GDP-Man:Man(3)GlcNAc(2)-PP-Dol alpha-1,2-mannosyltransferase (ALG11) in Saccharomyces cerevisiae

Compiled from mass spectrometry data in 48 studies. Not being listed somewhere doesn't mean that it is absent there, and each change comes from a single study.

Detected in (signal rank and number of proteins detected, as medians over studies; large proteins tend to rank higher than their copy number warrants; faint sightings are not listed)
cultured cells  rank 1800 of 3700 (39 studies, middle half 1500 to 2300)

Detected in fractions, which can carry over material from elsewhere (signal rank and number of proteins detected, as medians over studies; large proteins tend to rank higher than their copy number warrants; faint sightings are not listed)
cultured cells, ER membranes, Rtn1 immunoisolation  rank 35 of 1600 (1 study)
cultured cells, ER membranes, Elo3 immunoisolation  rank 130 of 2100 (1 study)
cultured cells, carbonate-washed membranes  rank 180 of 2900 (1 study)
cultured cells, vacuolar membrane  rank 330 of 2600 (1 study)
cultured cells, vacuoles  rank 370 of 2000 (1 study)
cultured cells, crude membranes  rank 590 of 3500 (1 study)
cultured cells, 6,000 g pellet  rank 930 of 4000 (1 study)
cultured cells, 3,000 g pellet  rank 1100 of 3900 (1 study)

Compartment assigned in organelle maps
endoplasmic reticulum  yeast cells

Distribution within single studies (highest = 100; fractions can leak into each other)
fractions of cultured cells: ER membranes, Rtn1 immunoisolation 100, carbonate-washed membranes 16, crude membranes 7, whole 3
fractions of cultured cells: 6,000 g pellet 100, 3,000 g pellet 89, 1,000 g pellet 72, 12,000 g pellet 49, down to 24,000 g pellet 14

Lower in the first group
42 °C for 60 min vs 25 °C, Hsf1-depleted Msn2/4-deleted cells, in Saccharomyces cerevisiae cells: 2.3x (n=3)
37 °C for 60 min vs 25 °C, Hsf1-depleted Msn2/4-deleted cells, in Saccharomyces cerevisiae cells: 1.8x (n=3)
desiccated and rehydrated soluble fraction vs total lysate, in clarified lysate of Saccharomyces cerevisiae BY4742 cells from log-phase culture: 2.5x (n=3)

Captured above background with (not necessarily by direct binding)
HA-PUB1 WT pull-down vs background control pull-down, in anti-HA pull-downs from Saccharomyces cerevisiae cell lysates: 4.1x (n=5)
ALFA-tagged Lcb1 lacking transmembrane helix 1 pull-down vs untagged control pull-down, in anti-ALFA pull-downs from Saccharomyces cerevisiae cells: 7x (n=3)
GFP-Mrp17 pull-down vs GFP alone, in anti-GFP pull-downs from Saccharomyces cerevisiae cells expressing GFP, induced with galactose for 5 h: quantified only in GFP-Mrp17 (n=4)
microcystin-LR beads (rapamycin-treated cells) vs empty beads, in pull-downs from Saccharomyces cerevisiae cell lysates: 2.7x (n=3)
microcystin-LR beads (exponentially growing cells) vs empty beads, in pull-downs from Saccharomyces cerevisiae cell lysates: 3x (n=3)

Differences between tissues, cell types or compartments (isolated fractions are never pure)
Elo3-isolated ER membranes vs whole cell lysate, in Saccharomyces cerevisiae cells expressing Elo3 bait grown in SCD complete medium: 25x higher (n=3)
Rtn1-isolated ER membranes vs whole cell lysate, in Saccharomyces cerevisiae cells expressing Rtn1 bait grown in SCD complete medium: 23x higher (n=3)